## Proteins in the detergent-soluble fraction of mouse lung on a normal chow diet (1 to 237 of 1900)

Lungs from mice fed standard chow were homogenized in a buffer containing SDS and deoxycholate. This sample is the supernatant recovered after centrifugation, which holds cytosolic, membrane and plasma-derived proteins. The mice served as lean controls in a study of how diet-induced obesity affects lung tissue.

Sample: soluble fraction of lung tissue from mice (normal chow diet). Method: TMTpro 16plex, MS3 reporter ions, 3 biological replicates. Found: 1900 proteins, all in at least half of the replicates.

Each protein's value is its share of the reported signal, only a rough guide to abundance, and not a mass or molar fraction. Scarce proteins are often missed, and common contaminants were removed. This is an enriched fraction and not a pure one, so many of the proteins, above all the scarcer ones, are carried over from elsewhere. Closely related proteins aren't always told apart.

1. Hbb-b1, Hemoglobin subunit beta-1  25%
2. Hba, Hemoglobin subunit alpha  4%
3. Cbr2, Carbonyl reductase [NADPH] 2  3.5%, annotated in: mitochondrion
4. Alb, Albumin  3.4%, annotated in: secreted
5. Actg1/Actb, Actin, cytoplasmic 2  3%, annotated in: cytoplasm and cytoskeleton
6. Ahnak, AHNAK nucleoprotein  1.5%
7. H2bc12/H2bc7/Hist1h2bp/…, Histone H2B type 1-K  0.98%, annotated in: nucleus and chromosome
8. S100a8, Protein S100-A8  0.85%, annotated in: secreted and cytoplasm
9. Sptan1, Spectrin alpha chain, non-erythrocytic 1  0.72%, annotated in: cytoplasm and cytoskeleton
10. Msn, Moesin  0.72%, annotated in: cell membrane and cytoplasm
11. Gstm1, Glutathione S-transferase Mu 1  0.71%, annotated in: cytoplasm
12. Dpysl2, Dihydropyrimidinase-related protein 2  0.69%, annotated in: cytoplasm and cytosol
13. Aldh1a1, Aldehyde dehydrogenase 1A1  0.65%, annotated in: cytoplasm and cytosol
14. Tuba1c/Tuba1a/Tuba1b/…, Tubulin alpha-1C chain  0.59%, annotated in: cytoplasm and cytoskeleton
15. Tln1, Talin-1  0.58%, annotated in: cell projection and ruffle membrane
16. Sptbn1, Spectrin beta chain, non-erythrocytic 1  0.58%, annotated in: cytoplasm and cytoskeleton
17. Prdx6, Peroxiredoxin-6  0.57%, annotated in: cytoplasm and lysosome
18. Serpina1a, Alpha-1-antitrypsin 1-1  0.56%, annotated in: secreted
19. Flna, Filamin-A  0.54%, annotated in: cytoplasm and cell cortex
20. Sod1, Superoxide dismutase [Cu-Zn]  0.53%, annotated in: cytoplasm and nucleus
21. Myh9, Myosin-9  0.52%, annotated in: cytoplasm and cytoskeleton
22. H1-3, Histone H1.3  0.52%, annotated in: nucleus and chromosome
23. Vcl, Vinculin  0.52%, annotated in: cell membrane and cell junction
24. Tf, Serotransferrin  0.51%, annotated in: secreted
25. Ehd2, EH domain-containing protein 2  0.47%, annotated in: cell membrane and membrane
26. Vim, Vimentin  0.47%, annotated in: cytoplasm and cytoskeleton
27. Aldh2, Aldehyde dehydrogenase, mitochondrial  0.46%, annotated in: mitochondrion
28. S100a9, Protein S100-A9  0.43%, annotated in: secreted and cytoplasm
29. Pzp, Pregnancy zone protein  0.41%, annotated in: secreted
30. Eef1a1, Elongation factor 1-alpha 1  0.4%, annotated in: cytoplasm and nucleus
31. Hspa8, Heat shock cognate 71 kDa protein  0.39%, annotated in: cytoplasm and melanosome
32. Sec14l3, SEC14-like 3 (S. cerevisiae)  0.36%
33. Cavin1, Caveolae-associated protein 1  0.36%, annotated in: membrane and caveola
34. Ca2, Carbonic anhydrase 2  0.33%, annotated in: cytoplasm and cell membrane
35. Myh14, Myosin-14  0.32%
36. Cavin2, Caveolae-associated protein 2  0.32%, annotated in: cytoplasm and cytosol
37. Selenbp1/Selenbp2, Methanethiol oxidase  0.32%, annotated in: nucleus and cytoplasm
38. Actc1/Acta1, Actin, alpha cardiac muscle 1  0.32%, annotated in: cytoplasm and cytoskeleton
39. Serpina3k, Serine protease inhibitor A3K  0.32%, annotated in: secreted
40. Gapdh, Glyceraldehyde-3-phosphate dehydrogenase  0.3%, annotated in: cytoplasm and cytosol
41. Hspa5, Endoplasmic reticulum chaperone BiP  0.3%, annotated in: endoplasmic reticulum and melanosome
42. Hsp90ab1, Heat shock protein HSP 90-beta  0.29%, annotated in: cytoplasm and melanosome
43. Anxa5, Annexin A5  0.26%
44. Inmt, Indolethylamine N-methyltransferase  0.25%, annotated in: cytoplasm
45. Tubb4b, Tubulin beta-4B chain  0.24%, annotated in: cytoplasm and cytoskeleton
46. Atp5f1b, ATP synthase F(1) complex catalytic subunit beta, mitochondrial  0.24%, annotated in: mitochondrion
47. Apoa1, Apolipoprotein A-I  0.23%, annotated in: secreted
48. Hsp90b1, Endoplasmin  0.23%, annotated in: endoplasmic reticulum and sarcoplasmic reticulum lumen
49. Eno1, Alpha-enolase  0.23%, annotated in: cytoplasm and cell membrane
50. Plec, Plectin  0.21%, annotated in: cytoplasm and cytoskeleton
51. Pkm, Pyruvate kinase PKM  0.21%, annotated in: cytoplasm and nucleus
52. Mug1, Murinoglobulin-1  0.2%, annotated in: secreted
53. Serpina1e, Alpha-1-antitrypsin 1-5  0.2%, annotated in: secreted
54. Dync1h1, Cytoplasmic dynein 1 heavy chain 1  0.2%, annotated in: cytoplasm and cytoskeleton
55. Tagln2, Transgelin-2  0.2%
56. Anxa3, Annexin A3  0.19%
57. Serpina1d, Alpha-1-antitrypsin 1-4  0.19%, annotated in: secreted
58. Lmna, Prelamin-A/C  0.19%, annotated in: nucleus and nucleoplasm
59. Anxa1, Annexin A1  0.19%, annotated in: nucleus and cytoplasm
60. Tkt, Transketolase  0.19%
61. Prx, Periaxin  0.19%, annotated in: cell membrane and cell junction
62. Tns1, Tensin-1  0.19%, annotated in: cell surface and cell junction
63. Ager, Advanced glycosylation end product-specific receptor  0.18%, annotated in: cell membrane and cell projection
64. Myl6, Myosin light polypeptide 6  0.18%
65. Ces1d, Carboxylesterase 1D  0.18%, annotated in: endoplasmic reticulum and cytoplasm
66. Ehd4, EH domain-containing protein 4  0.18%, annotated in: early endosome membrane and recycling endosome membrane
67. Cltc, Clathrin heavy chain 1  0.18%, annotated in: cytoplasmic vesicle membrane and membrane
68. Fasn, Fatty acid synthase  0.17%, annotated in: cytoplasm and melanosome
69. P4hb, Protein disulfide-isomerase  0.17%, annotated in: endoplasmic reticulum and melanosome
70. Cfl1, Cofilin-1  0.17%, annotated in: nucleus and cytoplasm
71. Lcp1, Plastin-2  0.16%, annotated in: cytoplasm and cytoskeleton
72. Anxa2, Annexin A2  0.16%, annotated in: secreted and extracellular space
73. Pdia3, Protein disulfide-isomerase A3  0.16%, annotated in: endoplasmic reticulum and melanosome
74. C3, Complement C3  0.16%, annotated in: secreted and cell surface
75. Prdx1, Peroxiredoxin-1  0.16%, annotated in: cytoplasm
76. Rrbp1, Ribosome-binding protein 1  0.16%, annotated in: endoplasmic reticulum
77. Slc25a4, ADP/ATP translocase 1  0.16%, annotated in: mitochondrion and membrane
78. Uba52/Rps27a/Ubb/…, Ubiquitin-ribosomal protein eL40 fusion protein  0.16%, annotated in: cytoplasm and nucleus
79. Ehd1, EH domain-containing protein 1  0.16%, annotated in: recycling endosome membrane and early endosome membrane
80. Ppia, Peptidyl-prolyl cis-trans isomerase A  0.16%, annotated in: cytoplasm and secreted
81. S100a6, Protein S100-A6  0.15%, annotated in: nucleus and cytoplasm
82. Actn4, Alpha-actinin-4  0.15%, annotated in: nucleus and cytoplasm
83. Gpi, Glucose-6-phosphate isomerase  0.15%, annotated in: cytoplasm and secreted
84. Iqgap1, Ras GTPase-activating-like protein IQGAP1  0.15%, annotated in: cell membrane and nucleus
85. Fga, Fibrinogen alpha chain  0.15%, annotated in: secreted
86. Ywhaz, 14-3-3 protein zeta/delta  0.15%, annotated in: cytoplasm and melanosome
87. Prdx2, Peroxiredoxin-2  0.15%, annotated in: cytoplasm
88. Ywhae, 14-3-3 protein epsilon  0.14%, annotated in: nucleus and cytoplasm
89. Spta1, Spectrin alpha chain, erythrocytic 1  0.14%, annotated in: cytoplasm and cytoskeleton
90. Hspd1, 60 kDa heat shock protein, mitochondrial  0.14%, annotated in: mitochondrion
91. Tpm1, Tropomyosin alpha-1 chain  0.14%, annotated in: cytoplasm and cytoskeleton
92. Lmnb1, Lamin-B1  0.14%, annotated in: nucleus
93. Calr, Calreticulin  0.14%, annotated in: endoplasmic reticulum and cytoplasm
94. Atp5f1a, ATP synthase F(1) complex subunit alpha, mitochondrial  0.14%, annotated in: mitochondrion and cell membrane
95. Aco2, Aconitate hydratase, mitochondrial  0.13%, annotated in: mitochondrion
96. Crip2, Cysteine-rich protein 2  0.13%
97. Pgk1, Phosphoglycerate kinase 1  0.13%, annotated in: cytoplasm and cytosol
98. Gatd3, Glutamine amidotransferase-like class 1 domain-containing protein 3, mitochondrial  0.13%, annotated in: mitochondrion
99. Por, NADPH--cytochrome P450 reductase  0.13%, annotated in: endoplasmic reticulum
100. Myl12b, Myosin regulatory light chain 12B  0.12%
101. Cat, Catalase  0.12%, annotated in: peroxisome
102. Tagln, Transgelin  0.12%, annotated in: cytoplasm
103. Mb, Myoglobin  0.12%, annotated in: cytoplasm and sarcoplasm
104. Aldoa, Fructose-bisphosphate aldolase A  0.12%, annotated in: cytoplasm and myofibril
105. Fgb, Fibrinogen beta chain  0.12%, annotated in: secreted
106. Cd36, Platelet glycoprotein 4  0.12%, annotated in: cell membrane and apical cell membrane
107. Hnrnpa2b1, Heterogeneous nuclear ribonucleoproteins A2/B1  0.12%, annotated in: nucleus and nucleoplasm
108. Pfn1, Profilin-1  0.12%, annotated in: cytoplasm and cytoskeleton
109. Hsp90aa1, Heat shock protein HSP 90-alpha  0.11%, annotated in: nucleus and cytoplasm
110. Fgg, Fibrinogen gamma chain  0.11%, annotated in: secreted
111. Hp, Haptoglobin  0.11%, annotated in: secreted
112. H2ax, Histone H2AX  0.11%, annotated in: nucleus and chromosome
113. Vcp, Transitional endoplasmic reticulum ATPase  0.11%, annotated in: cytoplasm and cytosol
114. Sptb, Spectrin beta chain, erythrocytic  0.11%, annotated in: cytoplasm and cytoskeleton
115. Eef2, Elongation factor 2  0.11%, annotated in: cytoplasm and nucleus
116. Hist1h2ap/Hist1h2ao/Hist1h2an/…, Histone H2A type 1-P  0.11%, annotated in: nucleus and chromosome
117. Csrp1, Cysteine and glycine-rich protein 1  0.11%, annotated in: nucleus
118. Mdh2, Malate dehydrogenase, mitochondrial  0.11%, annotated in: mitochondrion
119. Nme2, Nucleoside diphosphate kinase B  0.11%, annotated in: cytoplasm and cell projection
120. Prep, Prolyl endopeptidase  0.11%, annotated in: cytoplasm
121. Ca1, Carbonic anhydrase 1  0.11%, annotated in: cytoplasm
122. Hadha, Trifunctional enzyme subunit alpha, mitochondrial  0.11%, annotated in: mitochondrion
123. Gsn, Gelsolin  0.1%, annotated in: cytoplasm and cytoskeleton
124. Ctnna1, Catenin alpha-1  0.1%, annotated in: cytoplasm and cytoskeleton
125. Chil3/Chil4, Chitinase-like protein 3  0.1%, annotated in: secreted and rough endoplasmic reticulum lumen
126. Flnb, Filamin-B  0.1%, annotated in: cytoplasm and cell cortex
127. Actn1, Alpha-actinin-1  0.1%, annotated in: cytoplasm and cytoskeleton
128. Tpi1, Triosephosphate isomerase  0.1%, annotated in: cytoplasm
129. Ace, Angiotensin-converting enzyme  0.1%, annotated in: cell membrane and cytoplasm
130. Acaa2, 3-ketoacyl-CoA thiolase, mitochondrial  0.1%, annotated in: mitochondrion
131. Ncl, Nucleolin  0.1%, annotated in: nucleus and nucleolus
132. Mdh1, Malate dehydrogenase, cytoplasmic  0.1%, annotated in: cytoplasm and cytosol
133. Myo1c, Unconventional myosin-Ic  0.1%, annotated in: cytoplasm and nucleus
134. Fmo2, Dimethylaniline monooxygenase [N-oxide-forming] 2  0.099%, annotated in: microsome membrane and endoplasmic reticulum
135. Tppp3, Tubulin polymerization-promoting protein family member 3  0.099%, annotated in: cytoplasm and cytoskeleton
136. Gstp1/Gstp2, Glutathione S-transferase P 1  0.099%, annotated in: cytoplasm and mitochondrion
137. Txn, Thioredoxin  0.099%, annotated in: nucleus and cytoplasm
138. Cyp2f2, Cytochrome P450 2F2  0.098%, annotated in: endoplasmic reticulum and microsome membrane
139. Tmsb10/Tmsb4x, Thymosin beta-10  0.095%, annotated in: cytoplasm and cytoskeleton
140. Uba1, Ubiquitin-like modifier-activating enzyme 1  0.095%, annotated in: cytoplasm and mitochondrion
141. Clic5, Chloride intracellular channel protein 5  0.093%, annotated in: Golgi and cytoplasm
142. Krt19, Keratin, type I cytoskeletal 19  0.093%
143. Tubb5, Tubulin beta-5 chain  0.093%, annotated in: cytoplasm and cytoskeleton
144. Idh2, Isocitrate dehydrogenase [NADP], mitochondrial  0.091%, annotated in: mitochondrion
145. Nherf2, Na(+)/H(+) exchange regulatory cofactor NHE-RF2  0.091%, annotated in: endomembrane system and nucleus
146. Taldo1, Transaldolase  0.09%, annotated in: nucleus and cytoplasm
147. Krt8, Keratin, type II cytoskeletal 8  0.09%, annotated in: cytoplasm and nucleus
148. Stip1, Stress-induced-phosphoprotein 1  0.09%, annotated in: cytoplasm and nucleus
149. Macf1, Microtubule-actin cross-linking factor 1, isoforms 1/2/3/4  0.09%, annotated in: cytoplasm and cytoskeleton
150. Tjp1, Tight junction protein 1  0.089%, annotated in: cell membrane and cell junction
151. H1-0, Histone H1.0  0.088%, annotated in: nucleus and chromosome
152. Glud1, Glutamate dehydrogenase 1, mitochondrial  0.088%, annotated in: mitochondrion and endoplasmic reticulum
153. Pgam1, Phosphoglycerate mutase 1  0.087%
154. Wdr1, WD repeat-containing protein 1  0.087%, annotated in: cytoplasm and cytoskeleton
155. Gstm2, Glutathione S-transferase Mu 2  0.087%, annotated in: cytoplasm
156. Itgb1, Integrin beta-1  0.086%, annotated in: cell membrane and cell projection
157. Gsta3, Glutathione S-transferase A3  0.085%, annotated in: cytoplasm
158. Lta4h, Leukotriene A-4 hydrolase  0.085%, annotated in: cytoplasm
159. Kng1, Kininogen-1  0.084%, annotated in: secreted and extracellular space
160. Fmo1, Flavin-containing monooxygenase 1  0.083%, annotated in: endoplasmic reticulum
161. Cyp4b1, Cytochrome P450 4B1  0.083%, annotated in: endoplasmic reticulum and microsome membrane
162. Septin7, Septin-7  0.081%, annotated in: cytoplasm and chromosome
163. Calm3/Calm2/Calm1/…, Calmodulin-3  0.081%, annotated in: cytoplasm and cytoskeleton
164. Pgd, 6-phosphogluconate dehydrogenase, decarboxylating  0.081%, annotated in: cytoplasm
165. Serpinc1, Antithrombin-III  0.081%, annotated in: secreted and extracellular space
166. Utrn, Utrophin  0.081%
167. Jup, Junction plakoglobin  0.081%, annotated in: cell junction and adherens junction
168. Apoa4, Apolipoprotein A-IV  0.081%, annotated in: secreted
169. Ttr, Transthyretin  0.079%, annotated in: secreted
170. Cct2, T-complex protein 1 subunit beta  0.079%, annotated in: cytoplasm
171. Pdia4, Protein disulfide-isomerase A4  0.078%, annotated in: endoplasmic reticulum and melanosome
172. Hpx, Hemopexin  0.077%, annotated in: secreted
173. Pakap, PALM2-AKAP2 fusion protein  0.077%, annotated in: apical cell membrane
174. Myh11, Myosin-11  0.076%, annotated in: melanosome and cytoplasm
175. Rpl10a, Large ribosomal subunit protein uL1  0.076%, annotated in: cytoplasm
176. Nme1, Nucleoside diphosphate kinase A  0.075%, annotated in: cytoplasm and nucleus
177. Pls3, Plastin-3  0.075%, annotated in: cytoplasm
178. Prdx5, Peroxiredoxin-5, mitochondrial  0.075%, annotated in: mitochondrion and cytoplasm
179. Ezr, Ezrin  0.074%, annotated in: apical cell membrane and cell projection
180. Rab11b/Rab11a, Ras-related protein Rab-11B  0.074%, annotated in: recycling endosome membrane and cytoplasmic vesicle
181. Dstn, Destrin  0.073%
182. Myof, Myoferlin  0.073%, annotated in: cell membrane and nucleus
183. Hnrnpu, Heterogeneous nuclear ribonucleoprotein U  0.073%, annotated in: nucleus and chromosome
184. Ldhb, L-lactate dehydrogenase B chain  0.073%, annotated in: cytoplasm and mitochondrion
185. Cyb5r3, NADH-cytochrome b5 reductase 3  0.073%, annotated in: endoplasmic reticulum and mitochondrion
186. Psme1, Proteasome activator complex subunit 1  0.072%
187. Idh1, Isocitrate dehydrogenase [NADP] cytoplasmic  0.072%, annotated in: cytoplasm and cytosol
188. Eif5a, Eukaryotic translation initiation factor 5A-1  0.072%, annotated in: cytoplasm and nucleus
189. Crip1, Cysteine-rich protein 1  0.071%
190. Map4, Microtubule-associated protein 4  0.071%, annotated in: cytoplasm and cytoskeleton
191. Des, Desmin  0.071%, annotated in: cytoplasm and myofibril
192. Park7, Parkinson disease protein 7 homolog  0.071%, annotated in: cell membrane and cytoplasm
193. Serpinb9, Leukocyte elastase inhibitor  0.07%
194. Sorbs3, Vinexin  0.07%, annotated in: cell junction and focal adhesion
195. Hspb1, Heat shock protein beta-1  0.069%, annotated in: cytoplasm and nucleus
196. Gnai2, Guanine nucleotide-binding protein G(i) subunit alpha-2  0.069%, annotated in: cytoplasm and cytoskeleton
197. Ywhag, 14-3-3 protein gamma  0.068%, annotated in: cytoplasm and cytosol
198. Parva, Alpha-parvin  0.068%, annotated in: cell junction and focal adhesion
199. Ilk, Scaffold protein ILK  0.068%, annotated in: cell junction and focal adhesion
200. Arhgdia, Rho GDP-dissociation inhibitor 1  0.067%, annotated in: cytoplasm
201. Acadl, Long-chain specific acyl-CoA dehydrogenase, mitochondrial  0.067%, annotated in: mitochondrion
202. Clic4, Chloride intracellular channel protein 4  0.067%, annotated in: cytoplasm and cytoskeleton
203. Maob, Amine oxidase [flavin-containing] B  0.066%, annotated in: mitochondrion
204. Ogdh, 2-oxoglutarate dehydrogenase complex component E1  0.066%, annotated in: mitochondrion and nucleus
205. Ces1c, Carboxylesterase 1C  0.066%, annotated in: endoplasmic reticulum
206. Bcam, Basal cell adhesion molecule  0.066%, annotated in: cell membrane
207. Pc, Pyruvate carboxylase, mitochondrial  0.066%, annotated in: mitochondrion
208. Tjp2, Tight junction protein 2  0.066%, annotated in: cell junction and adherens junction
209. Gnb1, Guanine nucleotide-binding protein G(I)/G(S)/G(T) subunit beta-1  0.065%
210. Cap1, Adenylyl cyclase-associated protein 1  0.065%, annotated in: cell membrane
211. Gdi2, Rab GDP dissociation inhibitor beta  0.065%, annotated in: cytoplasm and membrane
212. Serpinh1, Serpin H1  0.064%, annotated in: endoplasmic reticulum
213. Etfa, Electron transfer flavoprotein subunit alpha, mitochondrial  0.064%, annotated in: mitochondrion
214. Ak3, GTP:AMP phosphotransferase AK3, mitochondrial  0.064%, annotated in: mitochondrion
215. Lmo7, LIM domain only 7  0.064%
216. Adh1, Alcohol dehydrogenase 1  0.063%, annotated in: cytoplasm
217. Cald1, Caldesmon 1  0.063%
218. Glod4, Glyoxalase domain-containing protein 4  0.063%, annotated in: mitochondrion
219. Atp1a1, Sodium/potassium-transporting ATPase subunit alpha-1  0.063%, annotated in: cell membrane and basolateral cell membrane
220. Ywhab, 14-3-3 protein beta/alpha  0.062%, annotated in: cytoplasm and melanosome
221. Hnrnpk, Heterogeneous nuclear ribonucleoprotein K  0.062%, annotated in: cytoplasm and nucleus
222. Mylk, Myosin light chain kinase, smooth muscle  0.061%, annotated in: cytoplasm and cell projection
223. Epb41l2, Band 4.1-like protein 2  0.061%, annotated in: cytoplasm and cytoskeleton
224. Ap2b1, AP-2 complex subunit beta  0.061%, annotated in: cell membrane and membrane
225. Blvrb, Flavin reductase (NADPH)  0.061%, annotated in: cytoplasm
226. Got2, Aspartate aminotransferase, mitochondrial  0.061%, annotated in: mitochondrion and cell membrane
227. Icam1, Intercellular adhesion molecule 1  0.061%, annotated in: membrane
228. Akap5, A-kinase anchor protein 5  0.06%, annotated in: postsynaptic recycling endosome membrane and cell projection
229. Ctnnd1, Catenin delta-1  0.06%, annotated in: cell junction and adherens junction
230. Cdc42, Cell division control protein 42 homolog  0.06%, annotated in: cell membrane and midbody
231. Cndp2, Cytosolic non-specific dipeptidase  0.06%, annotated in: cytoplasm
232. Sod2, Superoxide dismutase [Mn], mitochondrial  0.06%, annotated in: mitochondrion
233. Fh, Fumarate hydratase, mitochondrial  0.06%, annotated in: mitochondrion and cytoplasm
234. Hnrnpa0, Heterogeneous nuclear ribonucleoprotein A0  0.059%, annotated in: nucleus
235. Hmgb1, High mobility group protein B1  0.059%, annotated in: nucleus and cytoplasm
236. Rdx, Radixin  0.058%, annotated in: cell membrane and cytoplasm
237. Cp, Ceruloplasmin  0.058%, annotated in: secreted

Hemoglobin dominates the list, reflecting the large blood volume that lung tissue retains. Albumin, transferrin, apolipoprotein A-I and alpha-1-antitrypsin are also plasma-derived. The neutrophil proteins S100-A8 and S100-A9 appear, as do lung-enriched metabolic enzymes such as carbonyl reductase 2, Aldh1a1 and Inmt.